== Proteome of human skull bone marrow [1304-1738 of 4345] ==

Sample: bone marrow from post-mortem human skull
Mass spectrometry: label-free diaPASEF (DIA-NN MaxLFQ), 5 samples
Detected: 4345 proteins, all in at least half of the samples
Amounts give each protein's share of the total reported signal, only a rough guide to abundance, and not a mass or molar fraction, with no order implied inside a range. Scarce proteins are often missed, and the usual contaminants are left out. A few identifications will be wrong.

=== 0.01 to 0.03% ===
Ig-like domain-containing protein (A0A0G2JRQ6); Alanine--tRNA ligase, cytoplasmic (AARS1); Short-chain specific acyl-CoA dehydrogenase, mitochondrial (ACADS); Aggrecan core protein (ACAN); Double-stranded RNA-specific adenosine deaminase (ADAR); Adenylosuccinate lyase (ADSL); Adipocyte enhancer-binding protein 1 (AEBP1); Mitochondrial inner membrane m-AAA protease component AFG3L2 (AFG3L2); Protein argonaute-2 (AGO2); S-adenosylhomocysteine hydrolase-like protein 1 (AHCYL1/AHCYL2); Adenylate kinase 4, mitochondrial (AK4); Aflatoxin B1 aldehyde reductase member 2 (AKR7A2); Aldehyde dehydrogenase family 16 member A1 (ALDH16A1); Aldehyde dehydrogenase X, mitochondrial (ALDH1B1); Polyunsaturated fatty acid lipoxygenase ALOX15 (ALOX15); AMP deaminase 2 (AMPD2); Ankyrin-2 (ANK2); Acidic leucine-rich nuclear phosphoprotein 32 family member A (ANP32A); Apolipoprotein B receptor (APOBR); Apolipoprotein C-I (APOC1).
ADP-ribosylation factor 3 (ARF3/ARF1); Arginine and glutamate-rich protein 1 (ARGLU1); ADP-ribosylation factor-like protein 8A (ARL8A/ARL8B); Ubiquitin-like modifier-activating enzyme ATG7 (ATG7); Sarcoplasmic/endoplasmic reticulum calcium ATPase 2 (ATP2A2); ATP synthase F(0) complex subunit g, mitochondrial (ATP5MG); V-type proton ATPase 116 kDa subunit a 1 (ATP6V0A1); V-type proton ATPase subunit H (ATP6V1H); B-cell receptor-associated protein 31 (BCAP31); Bcl-2-associated transcription factor 1 (BCLAF1); BH3-interacting domain death agonist (BID); Bridge-like lipid transfer protein family member 2 (BLTP2); BolA-like protein 2 (BOLA2); Ribosome biogenesis protein BRX1 homolog (BRIX1); Basigin (BSG); Complement C1r subcomponent (C1R); Complement component C8 alpha chain (C8A); Complement component C9 (C9); Caldesmon (CALD1); Calcium/calmodulin-dependent protein kinase type II subunit delta (CAMK2D).
Calpain-2 catalytic subunit (CAPN2); Calpastatin (CAST); Cell cycle and apoptosis regulator protein 2 (CCAR2); Coiled-coil domain-containing protein 171 (CCDC171); Complement component C1q receptor (CD93); Hsp90 co-chaperone Cdc37 (CDC37); CUGBP Elav-like family member 2 (CELF2); Complement factor I (CFI); Chitinase domain-containing protein 1 (CHID1); Charged multivesicular body protein 2a (CHMP2A); Chloride intracellular channel protein 4 (CLIC4); Carboxymethylenebutenolidase homolog (CMBL); Calponin-2 (CNN2); 2',3'-cyclic-nucleotide 3'-phosphodiesterase (CNP); Protein canopy homolog 2 (CNPY2); CB1 cannabinoid receptor-interacting protein 1 (CNRIP1); Collagen alpha-1(XI) chain (COL11A1); Collagen alpha-1(XV) chain (COL15A1); Coatomer subunit beta (COPB1); Coatomer subunit epsilon (COPE).
COP9 signalosome complex subunit 6 (COPS6); COP9 signalosome complex subunit 7a (COPS7A); COP9 signalosome complex subunit 7b (COPS7B); Ubiquinone biosynthesis monooxygenase COQ6, mitochondrial (COQ6); Ubiquinone biosynthesis protein COQ9, mitochondrial (COQ9); Cytochrome c oxidase subunit 6C (COX6C); Rootletin (CROCC); Cold shock domain-containing protein E1 (CSDE1); Tyrosine-protein kinase CSK (CSK); Catenin delta-1 (CTNND1); Stromal cell-derived factor 1 (CXCL12); Cytochrome b5 type B (CYB5B); Cytochrome c (CYCS); CYFIP-related Rac1 interactor B (CYRIB); Aspartate--tRNA ligase, mitochondrial (DARS2); Acyl-CoA-binding protein (DBI); DDB1- and CUL4-associated factor 11 (DCAF11); Dynactin subunit 3 (DCTN3); Nucleolar RNA helicase 2 (DDX21); Spliceosome RNA helicase DDX39B (DDX39B).
Probable ATP-dependent RNA helicase DDX46 (DDX46); Probable ATP-dependent RNA helicase DDX5 (DDX5); D-glutamate cyclase, mitochondrial (DGLUCY); Dentin matrix acidic phosphoprotein 1 (DMP1); DnaJ homolog subfamily A member 2 (DNAJA2); DnaJ homolog subfamily A member 4 (DNAJA4); DnaJ homolog subfamily C member 13 (DNAJC13); Dedicator of cytokinesis protein 8 (DOCK8); Dysferlin (DYSF); Ethylmalonyl-CoA decarboxylase (ECHDC1); Protein EFR3 homolog A (EFR3A); 116 kDa U5 small nuclear ribonucleoprotein component (EFTUD2); Eukaryotic translation initiation factor 3 subunit I (EIF3I); Eukaryotic translation initiation factor 3 subunit M (EIF3M); Eukaryotic initiation factor 4A-III (EIF4A3); Elongin-C (ELOC); Echinoderm microtubule-associated protein-like 3 (EML3); Endonuclease domain-containing 1 protein (ENDOD1); ELKS/Rab6-interacting/CAST family member 1 (ERC1); Ena/VASP-like protein (EVL).
Ezrin (EZR); FAS-associated factor 1 (FAF1); Constitutive coactivator of PPAR-gamma-like protein 1 (FAM120A); Protein FAM162A (FAM162A); Phenylalanine--tRNA ligase beta subunit (FARSB); Ferrochelatase, mitochondrial (FECH); Protein flightless-1 homolog (FLII); Protein farnesyltransferase/geranylgeranyltransferase type-1 subunit alpha (FNTA); Tissue alpha-L-fucosidase (FUCA1); Ras GTPase-activating protein-binding protein 1 (G3BP1); Glycine--tRNA ligase (GARS1); Glycine amidinotransferase, mitochondrial (GATM); Guanylate-binding protein 1 (GBP1); Stalled ribosome sensor GCN1 (GCN1); Glial fibrillary acidic protein (GFAP); Glutaredoxin-3 (GLRX3); Mannose-1-phosphate guanylyltransferase catalytic subunit beta (GMPPB); Guanine nucleotide-binding protein G(i) subunit alpha-2 (GNAI2); Glucosamine-6-phosphate deaminase 1 (GNPDA1); Glycerol-3-phosphate dehydrogenase, mitochondrial (GPD2).
COP9 signalosome complex subunit 1 (GPS1); Glutathione peroxidase 3 (GPX3); General transcription factor II-I (GTF2I); Guanylate kinase (GUK1); Hemoglobin subunit theta-1 (HBQ1); Heme-binding protein 1 (HEBP1); Hexokinase-3 (HK3); HLA class I histocompatibility antigen, C alpha chain (HLA-C); Heme oxygenase 1 (HMOX1); Heterogeneous nuclear ribonucleoprotein U-like protein 1 (HNRNPUL1); HCLS1-binding protein 3 (HS1BP3); 3-hydroxyacyl-CoA dehydrogenase type-2 (HSD17B10); Estradiol 17-beta-dehydrogenase 11 (HSD17B11); Very-long-chain 3-oxoacyl-CoA reductase (HSD17B12); Isoamyl acetate-hydrolyzing esterase 1 homolog (IAH1); Isoleucine--tRNA ligase, cytoplasmic (IARS1); Isocitrate dehydrogenase [NAD] subunit alpha, mitochondrial (IDH3A); Isocitrate dehydrogenase [NAD] subunit beta, mitochondrial (IDH3B); Cation-independent mannose-6-phosphate receptor (IGF2R); Insulin-like growth factor-binding protein 3 (IGFBP3).
Immunoglobulin heavy constant alpha 2 (IGHA2); Immunoglobulin heavy variable 2-70D (IGHV2-70D); Immunoglobulin kappa variable 4-1 (IGKV4-1); Pro-interleukin-16 (IL16); Inverted formin-2 (INF2); Phosphatidylinositol 3,4,5-trisphosphate 5-phosphatase 1 (INPP5D); Importin-5 (IPO5); Ras GTPase-activating-like protein IQGAP2 (IQGAP2); Integrin alpha-6 (ITGA6); Integrin beta-3 (ITGB3); Inter-alpha-trypsin inhibitor heavy chain H5 (ITIH5); Janus kinase and microtubule-interacting protein 2 (JAKMIP2); Lysine--tRNA ligase (KARS1); Kinesin-like protein KIF16B (KIF16B); Kinesin-1 heavy chain (KIF5B); GTPase KRas (KRAS); Keratin, type I cytoskeletal 20 (KRT20); Laminin subunit alpha-4 (LAMA4); Laminin subunit alpha-5 (LAMA5); Laminin subunit beta-1 (LAMB1).
Ragulator complex protein LAMTOR3 (LAMTOR3); LIM and SH3 domain protein 1 (LASP1); Delta(14)-sterol reductase LBR (LBR); Galectin-3-binding protein (LGALS3BP); Alpha-2-macroglobulin receptor-associated protein (LRPAP1); Leucine-rich repeat-containing protein 47 (LRRC47); Leucine-rich repeat-containing protein 59 (LRRC59); Amine oxidase [flavin-containing] B (MAOB); Mitogen-activated protein kinase 7 (MAPK7); Microtubule-associated protein RP/EB family member 1 (MAPRE1); Methionine--tRNA ligase, cytoplasmic (MARS1); DNA replication licensing factor MCM7 (MCM7); Mannosyl-oligosaccharide glucosidase (MOGS); Large ribosomal subunit protein mL45 (MRPL45); Large ribosomal subunit protein uL29m (MRPL47); Large ribosomal subunit protein mL53 (MRPL53); Mitochondrial ribosome-associated GTPase 1 (MTG1); Myosin light chain 6B (MYL6B); Myosin light chain kinase, smooth muscle (MYLK); Myoferlin (MYOF).
Myomesin-1 (MYOM1); Asparagine--tRNA ligase, cytoplasmic (NARS1); NADH dehydrogenase [ubiquinone] 1 alpha subcomplex subunit 6 (NDUFA6); NADH dehydrogenase [ubiquinone] iron-sulfur protein 8, mitochondrial (NDUFS8); Nidogen-2 (NID2); Deaminated glutathione amidase (NIT1); Nucleoside diphosphate kinase 3 (NME3); Nucleolar complex protein 3 homolog (NOC3L); RNA cytosine C(5)-methyltransferase NSUN2 (NSUN2); Cytosolic purine 5'-nucleotidase (NT5C2); Cancer-related nucleoside-triphosphatase (NTPCR); U8 snoRNA-decapping enzyme (NUDT16); Nuclear pore complex protein Nup155 (NUP155); Nuclear pore complex protein Nup205 (NUP205); Nuclear pore membrane glycoprotein 210 (NUP210); Obscurin (OBSCN); UDP-N-acetylglucosamine--peptide N-acetylglucosaminyltransferase 110 kDa subunit (OGT); Olfactomedin-4 (OLFM4); Osteoclast-stimulating factor 1 (OSTF1); Ubiquitin thioesterase otulin (OTULIN).
Protein-arginine deiminase type-2 (PADI2); Poly [ADP-ribose] polymerase 1 (PARP1); Propionyl-CoA carboxylase beta chain, mitochondrial (PCCB); Pyruvate dehydrogenase E1 component subunit beta, mitochondrial (PDHB); Protein disulfide-isomerase A5 (PDIA5); PDZ and LIM domain protein 1 (PDLIM1); Astrocytic phosphoprotein PEA-15 (PEA15); Platelet endothelial cell adhesion molecule (PECAM1); Prefoldin subunit 2 (PFDN2); ATP-dependent 6-phosphofructokinase, muscle type (PFKM); Phosphorylase b kinase regulatory subunit alpha, skeletal muscle isoform (PHKA1); Phosphatidylinositol-binding clathrin assembly protein (PICALM); PITH domain-containing protein 1 (PITHD1); Phosphatidylinositol transfer protein beta isoform (PITPNB); Presequence protease, mitochondrial (PITRM1); Phospholipase A-2-activating protein (PLAA); Pleckstrin (PLEK); Procollagen-lysine,2-oxoglutarate 5-dioxygenase 1 (PLOD1); Multifunctional procollagen lysine hydroxylase and glycosyltransferase LH3 (PLOD3); DNA-directed RNA polymerase II subunit RPB2 (POLR2B).
Serum paraoxonase/lactonase 3 (PON3); Serine/threonine-protein phosphatase PP1-gamma catalytic subunit (PPP1CC/PPP1CA/PPP1CB); Protein phosphatase 1 regulatory subunit 7 (PPP1R7); Protein phosphatase 3 catalytic subunit alpha (PPP3CA); Serine/threonine-protein phosphatase 6 catalytic subunit (PPP6C); Guanine nucleotide-exchange factor SEC12 (PREB); Prolyl endopeptidase (PREP); cAMP-dependent protein kinase type I-alpha regulatory subunit (PRKAR1A); cAMP-dependent protein kinase type II-beta regulatory subunit (PRKAR2B); U4/U6 small nuclear ribonucleoprotein Prp3 (PRPF3); PC4 and SFRS1-interacting protein (PSIP1); 26S proteasome regulatory subunit 8 (PSMC5); 26S proteasome non-ATPase regulatory subunit 12 (PSMD12); 26S proteasome non-ATPase regulatory subunit 13 (PSMD13); Proteasome activator complex subunit 3 (PSME3); Proteasome inhibitor PI31 subunit (PSMF1); Proteasome assembly chaperone 2 (PSMG2); Paraspeckle component 1 (PSPC1); N-acetyltaurine hydrolase (PTER); Protein tyrosine phosphatase type IVA 2 (PTP4A2/PTP4A1).
Receptor-type tyrosine-protein phosphatase C (PTPRC); R3H domain-containing protein 1 (R3HDM1); Ras-related C3 botulinum toxin substrate 1 (RAC1); UV excision repair protein RAD23 homolog B (RAD23B); DNA repair protein RAD50 (RAD50); E3 SUMO-protein ligase RanBP2 (RANBP2); Ran GTPase-activating protein 1 (RANGAP1); Pre-mRNA-splicing factor RBM22 (RBM22); RNA-binding protein 4 (RBM4); Rho-related GTP-binding protein RhoG (RHOG); E3 ubiquitin-protein ligase RNF123 (RNF123); E3 ubiquitin-protein ligase BRE1A (RNF20); Replication protein A 70 kDa DNA-binding subunit (RPA1); Large ribosomal subunit protein uL5 (RPL11); Large ribosomal subunit protein eL22 (RPL22); Large ribosomal subunit protein eL28 (RPL28); Large ribosomal subunit protein uL6 (RPL9); Large ribosomal subunit protein P2 (RPLP2); Small ribosomal subunit protein eS27 (RPS27/RPS27L); Ras-related GTP-binding protein C (RRAGC/RRAGD).
RNA-splicing ligase RtcB homolog (RTCB); RNA transcription, translation and transport factor protein (RTRAF); Protein S100-B (S100B); Protein S100-P (S100P); Secernin-2 (SCRN2); Succinate dehydrogenase [ubiquinone] iron-sulfur subunit, mitochondrial (SDHB); Protein sel-1 homolog 1 (SEL1L); Septin-2 (SEPTIN2); Septin-8 (SEPTIN8); SERPINE1 mRNA-binding protein 1 (SERBP1); Serpin B10 (SERPINB10); Serpin B9 (SERPINB9); Splicing factor 3B subunit 1 (SF3B1); Splicing factor 3B subunit 2 (SF3B2); Sideroflexin-3 (SFXN3); Mitochondrial 2-oxoglutarate/malate carrier protein (SLC25A11); ADP/ATP translocase 1 (SLC25A4); Choline transporter-like protein 1 (SLC44A1); Sodium bicarbonate cotransporter 3 (SLC4A7); SWI/SNF-related matrix-associated actin-dependent regulator of chromatin subfamily A member 2 (SMARCA2/SMARCA4).
SWI/SNF-related matrix-associated actin-dependent regulator of chromatin subfamily A member 5 (SMARCA5); SWI/SNF-related matrix-associated actin-dependent regulator of chromatin subfamily D member 2 (SMARCD2); Sorting nexin-12 (SNX12); Sorting nexin-17 (SNX17); Sorting nexin-27 (SNX27); Vinexin (SORBS3); Cytospin-B (SPECC1); Serine palmitoyltransferase 1 (SPTLC1); Signal recognition particle receptor subunit beta (SRPRB); Serine/arginine-rich splicing factor 1 (SRSF1); Serine/arginine-rich splicing factor 5 (SRSF5); Serine/arginine-rich splicing factor 9 (SRSF9); Lupus La protein (SSB); Putative protein FAM10A5 (ST13P5); Dolichyl-diphosphooligosaccharide--protein glycosyltransferase subunit STT3B (STT3B); Activated RNA polymerase II transcriptional coactivator p15 (SUB1); Surfeit locus protein 4 (SURF4); Tyrosine-protein kinase SYK (SYK); Transforming acidic coiled-coil-containing protein 1 (TACC1); Transgelin (TAGLN).
Transport and Golgi organization protein 2 homolog (TANGO2); Transmembrane anterior posterior transformation protein 1 homolog (TAPT1); Threonine--tRNA ligase 2, cytoplasmic (TARS3/TARS1); Tax1-binding protein 1 (TAX1BP1); TBC1 domain family member 24 (TBC1D24); Thymocyte nuclear protein 1 (THYN1); Talin-2 (TLN2); Calcium load-activated calcium channel (TMCO1); Transmembrane emp24 domain-containing protein 5 (TMED5); Protein O-mannosyl-transferase TMTC3 (TMTC3); Protein disulfide-isomerase TMX3 (TMX3); DNA topoisomerase 1 (TOP1); DNA topoisomerase 2-beta (TOP2B); Transformer-2 protein homolog beta (TRA2B); E3 ubiquitin-protein ligase TTC3 (TTC3); Tubulin beta-3 chain (TUBB3); Tubulin gamma-1 chain (TUBG1); Ubiquitin-like modifier-activating enzyme 5 (UBA5); Ubiquitin-like modifier-activating enzyme 6 (UBA6); Ubiquitin-conjugating enzyme E2 L3 (UBE2L3).
Ubiquitin-like protein 4A (UBL4A); Cytochrome b-c1 complex subunit 7 (UQCRB); Ubiquitin carboxyl-terminal hydrolase 15 (USP15); Ubiquitin carboxyl-terminal hydrolase 5 (USP5); UV radiation resistance-associated gene protein (UVRAG); Vesicle-associated membrane protein-associated protein A (VAPA); Vacuolar protein sorting-associated protein 4A (VPS4A); Serine/threonine-protein kinase VRK1 (VRK1); DNA repair protein complementing XP-C cells (XPC); 14-3-3 protein eta (YWHAH); Transcriptional repressor protein YY1 (YY1).

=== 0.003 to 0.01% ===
Disintegrin and metalloproteinase domain-containing protein 10 (ADAM10); Delta-1-pyrroline-5-carboxylate synthase (ALDH18A1); AP-1 complex subunit gamma-1 (AP1G1); DNA repair nuclease/redox regulator APEX1 (APEX1); ADP-ribosylation factor 4 (ARF4); Argininosuccinate lyase (ASL); V-type proton ATPase subunit C 1 (ATP6V1C1); Zinc-alpha-2-glycoprotein (AZGP1); Barrier-to-autointegration factor (BANF1); 3'(2'),5'-bisphosphate nucleotidase 1 (BPNT1); UPF0696 protein C11orf68 (C11orf68); Calcyclin-binding protein (CACYBP); Calcium-binding and coiled-coil domain-containing protein 1 (CALCOCO1); Caspase-6 (CASP6).
Girdin (CCDC88A); CCN family member 5 (CCN5); Charged multivesicular body protein 6 (CHMP6); Clathrin light chain A (CLTA); Collagen alpha-1(XVI) chain (COL16A1); COMM domain-containing protein 2 (COMMD2); COP9 signalosome complex subunit 3 (COPS3); Cytochrome c oxidase subunit 5B, mitochondrial (COX5B); Copine-1 (CPNE1); Casein kinase I isoform alpha (CSNK1A1); Casein kinase II subunit alpha (CSNK2A1); Cathepsin Z (CTSZ); DNA fragmentation factor subunit alpha (DFFA); Enoyl-CoA delta isomerase 1, mitochondrial (ECI1).
Elongation factor-like GTPase 1 (EFL1); Interferon-induced, double-stranded RNA-activated protein kinase (EIF2AK2); Eukaryotic translation initiation factor 3 subunit K (EIF3K); Engulfment and cell motility protein 1 (ELMO1); Phenylalanine--tRNA ligase alpha subunit (FARSA); Fibulin-1 (FBLN1); Fumarate hydratase, mitochondrial (FH); FAD synthase (FLAD1); Glutamine--fructose-6-phosphate aminotransferase [isomerizing] 1 (GFPT1); Alpha-galactosidase A (GLA); Glutathione peroxidase 1 (GPX1); Glyoxylate reductase/hydroxypyruvate reductase (GRHPR); Glutathione S-transferase Mu 2 (GSTM2); Factor VII-activating protease (HABP2).
HLA class II histocompatibility antigen, DP alpha 1 chain (HLA-DPA1); Serine protease HTRA2, mitochondrial (HTRA2); Inner centromere protein (INCENP); LEM domain-containing protein 2 (LEMD2); Lon protease homolog, mitochondrial (LONP1); Latent-transforming growth factor beta-binding protein 1 (LTBP1); Microtubule-actin cross-linking factor 1, isoforms 1/2/3/4/5 (MACF1); Mitogen-activated protein kinase 3 (MAPK3); S-adenosylmethionine synthase isoform type-2 (MAT2A); Mixed lineage kinase domain-like protein (MLKL); mRNA turnover protein 4 homolog (MRTO4); Peptide chain release factor 1, mitochondrial (MTRF1); Alpha-soluble NSF attachment protein (NAPA); Protein NipSnap homolog 2 (NIPSNAP2).
Omega-amidase NIT2 (NIT2); Nuclear pore complex protein Nup98-Nup96 (NUP98); Olfactory receptor 4D6 (OR4D6); Paralemmin-1 (PALM); Protein mono-ADP-ribosyltransferase PARP10 (PARP10); Poly(rC)-binding protein 3 (PCBP3/PCBP1/PCBP2); cGMP-dependent 3',5'-cyclic phosphodiesterase (PDE2A); Prefoldin subunit 1 (PFDN1); N-acetylmuramoyl-L-alanine amidase (PGLYRP2); Phosphoethanolamine/phosphocholine phosphatase (PHOSPHO1); Pleckstrin homology domain-containing family O member 2 (PLEKHO2); Polymerase delta-interacting protein 2 (POLDIP2); Periostin (POSTN); Inorganic pyrophosphatase 2, mitochondrial (PPA2).
Serine/threonine-protein phosphatase 2A 56 kDa regulatory subunit gamma isoform (PPP2R5C/PPP2R5D); Pre-mRNA-processing factor 19 (PRPF19); Ribose-phosphate pyrophosphokinase 2 (PRPS2/PRPS1); Proteasome subunit beta type-3 (PSMB3); Proline-serine-threonine phosphatase-interacting protein 2 (PSTPIP2); Polypyrimidine tract-binding protein 3 (PTBP3); Tyrosine-protein phosphatase non-receptor type 11 (PTPN11); Sulfhydryl oxidase 1 (QSOX1); Ras-related protein Rap-2a (RAP2A/RAP2B/RAP2C); RNA-binding protein 12 (RBM12); RNA-binding protein 25 (RBM25); Reticulocalbin-1 (RCN1); Ribonuclease H2 subunit C (RNASEH2C); Ribosomal protein S6 kinase alpha-3 (RPS6KA3).
Scinderin (SCIN); S-phase kinase-associated protein 1 (SKP1); Amino acid transporter heavy chain SLC3A2 (SLC3A2); Synaptosomal-associated protein 23 (SNAP23); Sorting nexin-18 (SNX18); Sorbitol dehydrogenase (SORD); Inactive C-alpha-formylglycine-generating enzyme 2 (SUMF2); Tubulin-specific chaperone A (TBCA); Transcription factor A, mitochondrial (TFAM); Protein THEM6 (THEM6); Tubulointerstitial nephritis antigen-like (TINAGL1); Triokinase/FMN cyclase (TKFC); Translationally-controlled tumor protein (TPT1); Translocating chain-associated membrane protein 1 (TRAM1).
Tubulin beta-2A chain (TUBB2A/TUBB2B); Tubulin beta-6 chain (TUBB6); Thioredoxin reductase 1, cytoplasmic (TXNRD1); Uridine 5'-monophosphate synthase (UMPS); Xaa-Pro aminopeptidase 1 (XPNPEP1); BUB3-interacting and GLEBS motif-containing protein ZNF207 (ZNF207).